## Serum proteome of European sea bass (Dicentrarchus labrax)

Blood serum from European sea bass was digested and analysed by label-free shotgun proteomics, with proteins ranked by spectral counts. The fish included unvaccinated animals and animals vaccinated against red-spotted grouper nervous necrosis virus (RGNNV), a betanodavirus that causes viral nervous necrosis in marine fish. Proteins were identified against the sea bass genome annotation, so many carry automated names such as '-like' or 'uncharacterized'.

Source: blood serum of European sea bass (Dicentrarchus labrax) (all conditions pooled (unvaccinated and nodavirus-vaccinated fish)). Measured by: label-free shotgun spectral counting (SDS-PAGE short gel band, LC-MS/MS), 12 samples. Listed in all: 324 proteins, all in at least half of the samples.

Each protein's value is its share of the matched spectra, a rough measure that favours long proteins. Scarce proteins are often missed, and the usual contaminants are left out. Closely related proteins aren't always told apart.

1. XP_051240230.1, complement C3-like isoform X1 — 7.4%
2. XP_051258635.1, transferrin-a — 6.5%
3. XP_051253533.1, alpha-2-macroglobulin-like — 6%
4. XP_051264444.1, apolipoprotein Bb, tandem duplicate 1 — 5.4%
5. XP_051253439.1, apolipoprotein A-I-like — 5.4%
6. XP_051283974.1, hemopexin — 2.7%
7. XP_051240229.1, complement C3-like isoform X2 — 2.6%
8. XP_051265236.1, alpha-1-antitrypsin homolog — 2.4%
9. XP_051268839.1, complement component C9 — 1.5%
10. XP_051231674.1, complement factor H isoform X1 — 1.4%
11. XP_051245313.1, hemoglobin subunit beta-1 — 1.4%
12. XP_051233417.1, fetuin B — 1.4%
13. XP_051258688.1, complement C5 — 1.3%
14. XP_051240257.1, complement C3-like — 1.3%
15. XP_051263225.1, alpha-2-HS-glycoprotein 2 — 1.2%
16. XP_051271914.1, inter-alpha-trypsin inhibitor heavy chain H3-like isoform X1 — 1.2%
17. XP_051263507.1, fucolectin-7-like — 1.1%
18. XP_051251165.1, fibrinogen beta chain — 1.1%
19. XP_051241362.1, fibrinogen gamma chain — 1.1%
20. XP_051233013.1, ceruloplasmin isoform X1 — 0.99%
21. XP_051263025.1, apolipoprotein A-II — 0.91%
22. XP_051263027.1, uncharacterized protein LOC127367315 — 0.89%
23. XP_051275944.1, cephalotoxin-like protein — 0.86%
24. XP_051252201.1, apolipoprotein B-100 — 0.82%
25. XP_051259114.1, hemopexin — 0.81%
26. XP_051234160.1, biotinidase-like — 0.8%
27. XP_051284232.1, hyaluronan-binding protein 2-like — 0.76%
28. XP_051239618.1, plasma protease C1 inhibitor — 0.76%
29. XP_051235027.1, fibronectin 1b isoform X1 — 0.74%
30. XP_051277318.1, alpha-1-antitrypsin-like protein CM55-MS — 0.73%
31. XP_051272466.1, inter-alpha-trypsin inhibitor heavy chain H3-like — 0.72%
32. XP_051239709.1, venom factor-like — 0.7%
33. XP_051283059.1, prothrombin — 0.69%
34. XP_051255182.1, alpha-2-macroglobulin — 0.69%
35. XP_051262420.1, complement C4-like — 0.63%
36. XP_051251163.1, fibrinogen alpha chain — 0.61%
37. XP_051265717.1, plasminogen — 0.59%
38. XP_051283738.1, angiotensinogen — 0.57%
39. XP_051256245.1, complement factor B-like — 0.57%
40. XP_051276125.1, microfibril-associated glycoprotein 4-like — 0.55%
41. XP_051232189.1, kininogen-1 isoform X1 — 0.54%
42. XP_051245328.1, hemoglobin subunit alpha-A-like — 0.53%
43. XP_051249133.1, inter-alpha-trypsin inhibitor heavy chain H2 — 0.53%
44. XP_051267607.1, complement component C6 — 0.53%
45. XP_051278509.1, complement component C7 — 0.51%
46. XP_051245848.1, ectonucleotide pyrophosphatase/phosphodiesterase family member 2 — 0.49%
47. XP_051263035.1, uncharacterized protein LOC127367322 — 0.48%
48. XP_051265389.1, uncharacterized protein LOC127368515 — 0.47%
49. XP_051256244.1, complement factor B-like — 0.45%
50. XP_051253532.1, alpha-2-macroglobulin-like — 0.44%
51. XP_051246945.1, uncharacterized protein LOC127358085 isoform X1 — 0.42%
52. XP_051284285.1, uncharacterized protein LOC127378943 — 0.41%
53. XP_051278426.1, biotinidase-like — 0.4%
54. XP_051265480.1, integrin beta-1-like isoform X2 — 0.39%
55. XP_051233423.1, complement factor H like 4 — 0.36%
56. XP_051274346.1, aldolase a, fructose-bisphosphate, b — 0.36%
57. XP_051264136.1, leucine-rich alpha-2-glycoprotein-like — 0.34%
58. XP_051249990.1, complement component C8 alpha chain — 0.33%
59. XP_051285034.1, sex hormone-binding globulin isoform X1 — 0.32%
60. XP_051256197.1, type-2 ice-structuring protein-like isoform X1 — 0.3%
61. XP_051239183.1, carboxylesterase 3 — 0.3%
62. XP_051274060.1, hyaluronan-binding protein 2-like — 0.29%
63. XP_051250960.1, complement factor I isoform X1 — 0.29%
64. XP_051240232.1, complement C3-like — 0.29%
65. XP_051247519.1, apolipoprotein Ea — 0.29%
66. XP_051257575.1, creatine kinase, muscle a — 0.28%
67. XP_051238072.1, protein Z-dependent protease inhibitor — 0.28%
68. XP_051270487.1, hepatocyte growth factor-like protein isoform X1 — 0.26%
69. XP_051253531.1, alpha-2-macroglobulin-like — 0.26%
70. XP_051247521.1, apolipoprotein A-IV-like — 0.25%
71. XP_051268630.1, protein AMBP-like — 0.25%
72. XP_051276817.1, saxitoxin and tetrodotoxin-binding protein 1-like — 0.25%
73. XP_051241528.1, integrin alpha-L-like isoform X1 — 0.25%, found in 11 of 12
74. XP_051281826.1, acidic mammalian chitinase-like isoform X1 — 0.24%
75. XP_051245327.1, hemoglobin subunit alpha-A — 0.23%
76. XP_051246942.1, saxitoxin and tetrodotoxin-binding protein 1-like isoform X1 — 0.23%
77. XP_051248569.1, beta-enolase — 0.23%
78. XP_051265192.1, cerebellin-2-like — 0.23%
79. XP_051252628.1, complement C2 — 0.23%
80. XP_051232403.1, catechol O-methyltransferase domain-containing protein 1 — 0.22%
81. XP_051231594.1, antithrombin-III — 0.22%
82. XP_051253372.1, serpin peptidase inhibitor, clade F (alpha-2 antiplasmin, pigment epithelium derived factor), member 2b — 0.21%
83. XP_051262115.1, glyceraldehyde-3-phosphate dehydrogenase — 0.21%
84. XP_051263847.1, integrin beta-1-like — 0.2%
85. XP_051257129.1, glycogen phosphorylase, muscle form isoform X1 — 0.2%
86. XP_051265234.1, alpha-1-antitrypsin homolog isoform X1 — 0.2%
87. XP_051259135.1, coagulation factor V — 0.2%
88. XP_051234134.1, vitamin K-dependent protein C — 0.2%
89. XP_051277715.1, heparin cofactor 2 — 0.2%
90. XP_051250828.1, alpha-2-antiplasmin — 0.19%
91. XP_051257258.1, matrix metallopeptidase 30 — 0.19%
92. XP_051262421.1, complement C4-like — 0.18%
93. XP_051240075.1, beta-2-glycoprotein 1-like — 0.18%
94. XP_051240181.1, N-acetylmuramoyl-L-alanine amidase — 0.18%
95. XP_051238650.1, cholesteryl ester transfer protein — 0.18%
96. XP_051262140.1, CD209 antigen-like protein C isoform X1 — 0.18%
97. XP_051239426.1, uncharacterized protein LOC127353878 — 0.18%
98. XP_051256528.1, coagulation factor IXb — 0.17%
99. XP_051245084.1, cytosolic phospholipase A2 gamma-like — 0.17%
100. XP_051273145.1, C-reactive protein-like — 0.17%
101. XP_051266904.1, lipocalin-like — 0.17%
102. XP_051254211.1, complement factor H-like isoform X1 — 0.17%, found in 11 of 12
103. XP_051238433.1, pyruvate kinase M1/2b — 0.16%
104. XP_051232278.1, proteoglycan 4b — 0.16%
105. XP_051244388.1, insulin-like growth factor-binding protein complex acid labile subunit — 0.16%
106. XP_051245314.1, hemoglobin subunit beta-A-like — 0.16%
107. XP_051274118.1, retinol-binding protein 4 — 0.16%
108. XP_051244806.1, uncharacterized protein LOC127356824 — 0.16%
109. XP_051233797.1, alpha-2-HS-glycoprotein 1 — 0.15%
110. XP_051276934.1, histone H3-like centromeric protein hcp-3 — 0.15%
111. XP_051280938.1, uncharacterized protein LOC127377258 — 0.15%
112. XP_051239961.1, cartilage acidic protein 1a isoform X1 — 0.15%, found in 6 of 12
113. XP_051279607.1, transcobalamin-2 — 0.15%
114. XP_051239964.1, cartilage acidic protein 1a isoform X2 — 0.14%, found in 6 of 12
115. XP_051262136.1, triosephosphate isomerase B — 0.14%
116. XP_051263162.1, apolipoprotein C-I — 0.14%
117. XP_051246681.1, carboxypeptidase N subunit 2-like — 0.14%
118. XP_051256977.1, complement C1q-like protein 4 — 0.13%
119. XP_051248424.1, lumican — 0.13%
120. XP_051275927.1, properdin-like — 0.13%
121. XP_051276818.1, uncharacterized protein LOC127375052 — 0.13%
122. XP_051243315.1, actin, cytoplasmic 2 — 0.13%
123. XP_051232737.1, sulfhydryl oxidase 1 — 0.13%
124. XP_051270039.1, complement C1q subcomponent subunit C-like — 0.12%
125. XP_051242649.1, complement factor D — 0.12%
126. XP_051236780.1, uncharacterized protein si:ch1073-126c3.2 — 0.12%
127. XP_051240076.1, beta-2-glycoprotein 1-like isoform X1 — 0.12%
128. XP_051238213.1, phosphatidylcholine-sterol acyltransferase — 0.12%
129. XP_051245655.1, uncharacterized protein LOC127357474 — 0.11%
130. XP_051269524.1, lysozyme C — 0.11%
131. XP_051253773.1, coagulation factor XIII B chain-like isoform X5 — 0.11%, found in 8 of 12
132. XP_051273257.1, hemoglobin subunit beta-2-like — 0.11%
133. XP_051265237.1, alpha-1-antitrypsin homolog — 0.11%
134. XP_051254599.1, creatine kinase, muscle b — 0.1%
135. XP_051261709.1, apolipoprotein A-IV-like — 0.099%
136. XP_051256968.1, complement C1q-like protein 4 isoform X8 — 0.097%
137. XP_051247173.1, coagulation factor XI-like — 0.096%
138. XP_051263502.1, fucolectin-7-like isoform X1 — 0.095%
139. XP_051266902.1, complement component C8 gamma chain — 0.094%
140. XP_051279473.1, putative aminopeptidase W07G4.4 — 0.092%
141. XP_051249517.1, uncharacterized protein LOC127359606 — 0.091%
142. XP_051278903.1, A disintegrin and metalloproteinase with thrombospondin motifs 13 — 0.091%
143. XP_051243415.1, complement C1q-like protein 2 — 0.088%
144. XP_051255372.1, uncharacterized protein LOC127362983 — 0.087%
145. XP_051284633.1, coagulation factor XIII A chain — 0.086%
146. XP_051235822.1, haptoglobin — 0.084%
147. XP_051266411.1, heavy metal-binding protein HIP-like — 0.084%
148. XP_051251762.1, scavenger receptor cysteine-rich type 1 protein M130-like — 0.084%
149. XP_051255403.1, titin-like — 0.084%
150. XP_051267911.1, carbonic anhydrase — 0.081%
151. XP_051270040.1, complement C1q subcomponent subunit C-like — 0.08%
152. XP_051265144.1, serpin peptidase inhibitor, clade A (alpha-1 antiproteinase, antitrypsin), member 10a — 0.079%
153. XP_051241617.1, uncharacterized protein LOC127355148 — 0.078%
154. XP_051257022.1, palmitoyltransferase ZDHHC23-A-like — 0.078%
155. XP_051276172.1, nucleoside diphosphate kinase B-like — 0.077%
156. XP_051261597.1, trypsin-3-like — 0.077%
157. XP_051241526.1, integrin alpha-D isoform X1 — 0.075%
158. XP_051264527.1, alpha-1-antiproteinase-like — 0.074%
159. XP_051264669.1, uncharacterized protein LOC127368175 — 0.073%
160. XP_051261360.1, uncharacterized protein LOC127366462 isoform X1 — 0.073%
161. XP_051268635.1, prostaglandin D2 synthase a — 0.071%
162. XP_051243599.1, protein Z, vitamin K-dependent plasma glycoprotein a — 0.069%
163. XP_051238708.1, myosin heavy chain, fast skeletal muscle-like — 0.067%, found in 6 of 12
164. XP_051256198.1, type-2 ice-structuring protein-like isoform X2 — 0.067%
165. XP_051277306.1, uncharacterized protein LOC127375465 isoform X1 — 0.067%
166. XP_051277012.1, receptor-type tyrosine-protein phosphatase F-like isoform X4 — 0.066%
167. XP_051273258.1, hemoglobin subunit alpha-1-like isoform X1 — 0.065%
168. XP_051269575.1, uncharacterized protein LOC127371047 — 0.065%
169. XP_051245284.1, heme-binding protein 2 isoform X1 — 0.063%
170. XP_051264135.1, leucine-rich alpha-2-glycoprotein-like — 0.063%
171. XP_051241484.1, uncharacterized protein LOC127355052 — 0.063%
172. XP_051274387.1, SLAM family member 9-like isoform X1 — 0.062%
173. XP_051273230.1, parvalbumin alpha — 0.062%
174. XP_051269247.1, fibroblast growth factor receptor 1b isoform X2 — 0.06%
175. XP_051236526.1, uncharacterized protein LOC127352297 isoform X3 — 0.058%, found in 11 of 12
176. XP_051257624.1, phosphoglycerate kinase 1 — 0.058%
177. XP_051246469.1, probable thiopurine S-methyltransferase isoform X1 — 0.057%
178. XP_051263057.1, apolipoprotein M — 0.057%
179. XP_051276171.1, leukocyte cell-derived chemotaxin-2-like — 0.057%
180. XP_051283611.1, cystatin C (amyloid angiopathy and cerebral hemorrhage) — 0.056%
181. XP_051239559.1, L-lactate dehydrogenase A chain — 0.056%
182. XP_051281695.1, multiple inositol polyphosphate phosphatase 1a isoform X1 — 0.055%
183. XP_051265528.1, protein LEG1 homolog — 0.055%
184. XP_051277858.1, uncharacterized protein LOC127375721 — 0.054%
185. XP_051243461.1, parvalbumin beta — 0.054%
186. XP_051263182.1, apolipoprotein C-II — 0.053%
187. XP_051250833.1, pigment epithelium-derived factor isoform X1 — 0.051%
188. XP_051274586.1, microfibril-associated glycoprotein 4-like — 0.049%
189. XP_051274076.1, carboxypeptidase N catalytic chain — 0.049%
190. XP_051276998.1, coagulation factor IXa — 0.048%
191. XP_051232453.1, glutathione peroxidase 4a isoform X1 — 0.048%
192. XP_051241631.1, uncharacterized protein LOC127355160 isoform X1 — 0.048%
193. XP_051236268.1, glucose-6-phosphate isomerase b — 0.047%, found in 10 of 12
194. XP_051258142.1, vitronectin b — 0.046%
195. XP_051268890.1, phosphoglycerate mutase 2 — 0.045%
196. XP_051251699.1, uncharacterized protein wu:fj16a03 — 0.044%
197. XP_051282991.1, coagulation factor VII-like — 0.043%
198. XP_051240551.1, basement membrane-specific heparan sulfate proteoglycan core protein-like — 0.042%
199. XP_051245329.1, hemoglobin subunit alpha-1 — 0.041%, found in 11 of 12
200. XP_051245812.1, biotinidase — 0.04%
201. XP_051238187.1, von Willebrand factor — 0.04%
202. XP_051261772.1, trypsin-2 — 0.039%
203. XP_051268915.1, adenylate kinase isoenzyme 1 isoform X1 — 0.037%, found in 9 of 12
204. XP_051283829.1, tubulin alpha chain-like isoform X4 — 0.036%, found in 9 of 12
205. XP_051248048.1, beta-2-microglobulin — 0.036%
206. XP_051255754.1, ependymin — 0.035%
207. XP_051231619.1, uncharacterized protein LOC127349766 isoform X1 — 0.034%
208. XP_051263512.1, fucolectin-1-like — 0.034%, found in 8 of 12
209. XP_051275453.1, ribonuclease-like 3 — 0.033%
210. XP_051232137.1, phosphoglucomutase-1 — 0.033%
211. XP_051233011.1, E-selectin — 0.032%
212. XP_051249559.1, uncharacterized protein LOC127359632 — 0.031%
213. XP_051251216.1, immunoglobulin lambda-1 light chain-like — 0.031%
214. XP_051264005.1, transferrin receptor protein 1-like — 0.031%
215. XP_051278524.1, selenoprotein Pa isoform X1 — 0.029%
216. XP_051284211.1, carboxypeptidase B2 — 0.029%
217. XP_051285348.1, contactin-1-like — 0.028%
218. XP_051275475.1, coagulation factor VIII — 0.027%
219. XP_051237779.1, fibulin-1 isoform X1 — 0.027%
220. XP_051254934.1, coagulation factor VII — 0.027%
221. XP_051270041.1, complement C1q subcomponent subunit B — 0.027%
222. XP_051237483.1, attractin isoform X1 — 0.026%
223. XP_051282992.1, protein Z, vitamin K-dependent plasma glycoprotein b — 0.025%
224. XP_051252788.1, selenoprotein Pb isoform X1 — 0.025%
225. XP_051235993.1, fumarylacetoacetase — 0.025%
226. XP_051264004.1, deleted in malignant brain tumors 1 protein-like isoform X1 — 0.024%
227. XP_051231831.1, angiopoietin-related protein 3 — 0.024%
228. XP_051254219.1, coagulation factor XIII B chain-like isoform X2 — 0.023%
229. XP_051244291.1, solute carrier family 4 member 1a (Diego blood group) isoform X1 — 0.023%
230. XP_051245990.1, type-4 ice-structuring protein LS-12-like — 0.023%
231. XP_051255096.1, latexin isoform X1 — 0.022%
232. XP_051241535.1, integrin alpha-L-like isoform X8 — 0.022%, found in 9 of 12
233. XP_051254684.1, flavin reductase (NADPH) — 0.022%
234. XP_051245943.1, CD59 glycoprotein-like — 0.021%
235. XP_051244410.1, intercellular adhesion molecule 5 isoform X3 — 0.021%, found in 10 of 12
236. XP_051243627.1, immunoglobulin lambda-1 light chain-like — 0.02%, found in 10 of 12
237. XP_051239863.1, peroxiredoxin-2 — 0.02%
238. XP_051237425.1, catalase — 0.02%
239. XP_051242624.1, microfibril-associated glycoprotein 4-like — 0.019%, found in 11 of 12
240. XP_051279860.1, heat shock protein 67B1 — 0.019%, found in 7 of 12
241. XP_051253155.1, periostin, osteoblast specific factor b isoform X1 — 0.019%
242. XP_051245974.1, H-2 class I histocompatibility antigen, Q9 alpha chain-like isoform X7 — 0.018%, found in 11 of 12
243. XP_051270361.1, tubulin beta-1 chain — 0.017%, found in 8 of 12
244. XP_051234749.1, para-nitrobenzyl esterase — 0.017%
245. XP_051236145.1, vitamin K-dependent protein S — 0.017%
246. XP_051270437.1, myosin binding protein Hb isoform X1 — 0.016%, found in 8 of 12
247. XP_051245316.1, hemoglobin subunit beta-like — 0.016%, found in 9 of 12
248. XP_051236229.1, 72 kDa type IV collagenase — 0.015%
249. XP_051240255.1, complement C3-like — 0.015%
250. XP_051270675.1, keratin, type II cytoskeletal 8-like — 0.014%, found in 10 of 12
251. XP_051256853.1, fibrinogen like 1B isoform X1 — 0.014%, found in 11 of 12
252. XP_051271986.1, glycerol-3-phosphate dehydrogenase 1b — 0.014%, found in 8 of 12
253. XP_051250314.1, peptidyl-prolyl cis-trans isomerase A — 0.014%
254. XP_051244626.1, pentraxin fusion protein-like isoform X1 — 0.014%, found in 7 of 12
255. XP_051270582.1, rho guanine nucleotide exchange factor 10-like protein isoform X2 — 0.014%
256. XP_051249760.1, phospholipid transfer protein — 0.014%, found in 11 of 12
257. XP_051252653.1, vitronectin a — 0.014%
258. XP_051281023.1, enolase 1a, (alpha) isoform X1 — 0.014%
259. XP_051233830.1, transthyretin — 0.013%
260. XP_051272471.1, inter-alpha-trypsin inhibitor heavy chain H3-like — 0.013%, found in 11 of 12
261. XP_051267608.1, complement component 7b — 0.013%
262. XP_051266112.1, receptor-type tyrosine-protein kinase FLT3 isoform X1 — 0.013%, found in 7 of 12
263. XP_051238440.1, uridylate-specific endoribonuclease C — 0.013%, found in 11 of 12
264. XP_051280176.1, carbonic anhydrase 6 — 0.013%
265. XP_051265266.1, clusterin — 0.012%
266. XP_051240105.1, histone H2A — 0.012%, found in 9 of 12
267. XP_051262345.1, glyceraldehyde-3-phosphate dehydrogenase 2 — 0.011%, found in 10 of 12
268. XP_051281713.1, multiple inositol polyphosphate phosphatase 1a isoform X3 — 0.011%
269. XP_051269781.1, 14-3-3 protein beta/alpha-A — 0.011%
270. XP_051262384.1, cytosolic non-specific dipeptidase isoform X1 — 0.011%
271. XP_051277307.1, uncharacterized protein LOC127375465 isoform X2 — 0.01%
272. XP_051247520.1, apolipoprotein A-IV-like — 0.01%
273. XP_051270648.1, 3-hydroxyanthranilate 3,4-dioxygenase — 0.0099%, found in 10 of 12
274. XP_051261608.1, urokinase plasminogen activator surface receptor-like — 0.0093%, found in 9 of 12
275. XP_051262940.1, collagen alpha-1(VI) chain — 0.0092%, found in 9 of 12
276. XP_051250456.1, complement C3-like, partial — 0.0088%, found in 9 of 12
277. XP_051265470.1, integrin beta-1-like isoform X1 — 0.0083%, found in 8 of 12
278. XP_051254794.1, uncharacterized protein LOC127362741 isoform X4 — 0.0083%, found in 9 of 12
279. XP_051280049.1, adenosine deaminase isoform X1 — 0.0081%, found in 8 of 12
280. XP_051235523.1, actin alpha 1, skeletal muscle b — 0.008%, found in 8 of 12
281. XP_051249506.1, endonuclease domain-containing 1 protein-like isoform X1 — 0.0079%, found in 8 of 12
282. XP_051258609.1, collagen alpha-3(VI) chain-like isoform X1 — 0.0077%, found in 11 of 12
283. XP_051267303.1, plexin domain-containing protein 2 — 0.0074%, found in 10 of 12
284. XP_051262008.1, complement C1r subcomponent-like — 0.0071%, found in 10 of 12
285. XP_051272819.1, nucleoside diphosphate kinase B-like — 0.0071%, found in 10 of 12
286. XP_051247585.1, tetranectin-like — 0.0069%, found in 10 of 12
287. XP_051241019.1, aspartate aminotransferase, cytoplasmic-like — 0.0067%, found in 7 of 12
288. XP_051278983.1, fructose-1,6-bisphosphatase isozyme 2 — 0.0067%, found in 9 of 12
289. XP_051266850.1, thiosulfate:glutathione sulfurtransferase isoform X1 — 0.0066%, found in 11 of 12
290. XP_051260430.1, CD59 glycoprotein — 0.0062%, found in 11 of 12
291. XP_051236937.1, spectrin beta chain, non-erythrocytic 1-like isoform X1 — 0.0062%, found in 11 of 12
292. XP_051231936.1, di-N-acetylchitobiase — 0.0062%, found in 10 of 12
293. XP_051271884.1, uncharacterized protein LOC127372339 — 0.006%, found in 8 of 12
294. XP_051248242.1, tubulin beta-4B chain — 0.0056%, found in 7 of 12
295. XP_051243919.1, galectin-3-binding protein A-like isoform X1 — 0.0056%, found in 9 of 12
296. XP_051278994.1, hyaluronan and proteoglycan link protein 1a — 0.0052%, found in 8 of 12
297. XP_051256960.1, complement C1q subcomponent subunit C-like isoform X1 — 0.0052%, found in 8 of 12
298. XP_051274455.1, uncharacterized protein si:ch211-183d21.1 isoform X1 — 0.0052%, found in 9 of 12
299. XP_051248078.1, uncharacterized protein zgc:193726 isoform X10 — 0.0051%, found in 11 of 12
300. XP_051258241.1, superoxide dismutase — 0.0047%, found in 7 of 12
301. XP_051246936.1, saxitoxin and tetrodotoxin-binding protein 1-like — 0.0047%, found in 9 of 12
302. XP_051268201.1, talin-1 — 0.0046%, found in 8 of 12
303. XP_051253981.1, galectin-9-like — 0.0042%
304. XP_051277451.1, protamine-like protein — 0.0042%, found in 8 of 12
305. XP_051231556.1, vascular cell adhesion protein 1b — 0.0042%, found in 9 of 12
306. XP_051256704.1, high mobility group protein B1-like — 0.0042%, found in 11 of 12
307. XP_051262025.1, complement C1r subcomponent-like — 0.0041%, found in 8 of 12
308. XP_051266853.1, cystatin-B-like — 0.0041%, found in 11 of 12
309. XP_051231466.1, elongation factor 2-like isoform X1 — 0.0037%, found in 8 of 12
310. XP_051267280.1, apolipoprotein D-like — 0.0036%, found in 6 of 12
311. XP_051257728.1, type-2 ice-structuring protein-like — 0.0035%, found in 9 of 12
312. XP_051268514.1, gonadal somatic cell derived factor — 0.0032%, found in 8 of 12
313. XP_051252943.1, heat shock protein family A (Hsp70) member 8b — 0.0031%, found in 8 of 12
314. XP_051268633.1, protein AMBP-like isoform X1 — 0.0031%, found in 8 of 12
315. XP_051280874.1, L-rhamnose-binding lectin SML-like isoform X1 — 0.0031%, found in 7 of 12
316. XP_051242092.1, elongation factor 1-alpha 1 — 0.0027%, found in 7 of 12
317. XP_051264445.1, apolipoprotein B-100-like — 0.0026%, found in 7 of 12
318. XP_051269036.1, ciliary neurotrophic factor receptor subunit alpha isoform X1 — 0.0026%, found in 7 of 12
319. XP_051256984.1, nucleoprotein TPR-like isoform X1 — 0.0025%, found in 7 of 12
320. XP_051248591.1, profilin-1-like — 0.0021%, found in 6 of 12
321. XP_051271803.1, inhibin beta B chain — 0.0021%, found in 6 of 12
322. XP_051243636.1, immunoglobulin lambda-1 light chain-like isoform X1 — 0.002%, found in 6 of 12
323. XP_051245472.1, collagen alpha-2(I) chain isoform X1 — 0.002%, found in 6 of 12
324. XP_051260990.1, 1-phosphatidylinositol 4,5-bisphosphate phosphodiesterase delta-4 — 0.002%, found in 6 of 12

Complement factors lead the list, with C3 forms, C5, C9, factor H and factor B alongside transferrin, alpha-2-macroglobulin and several apolipoproteins, as expected for fish serum, which is rich in innate immune and lipid-transport proteins. Fibrinogen chains are also detected, which suggests clotting was incomplete before the serum was collected; prothrombin and plasminogen are normal serum components. Hemoglobin subunits point to some red-cell lysis during sampling. Values are each protein's share of the spectral counts, not absolute amounts.